## Gallus gallus H2AFY (Core histone macro-H2A) [E1BR08]

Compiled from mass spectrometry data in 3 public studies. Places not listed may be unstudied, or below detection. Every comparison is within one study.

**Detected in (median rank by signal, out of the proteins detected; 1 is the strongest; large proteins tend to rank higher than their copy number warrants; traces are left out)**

* skeletal muscle — #720 of 1000 (1 study)
* brain — #1900 of 6300 (1 study)

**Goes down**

* day 15 vs day 1 of chondrogenic culture — chondrogenic micromass cultures from chicken embryonic limb bud chondroprogenitor cells — 2.5× (n=3)
* day 6 vs day 1 of chondrogenic culture — chondrogenic micromass cultures from chicken embryonic limb bud chondroprogenitor cells — 2.3× (n=3)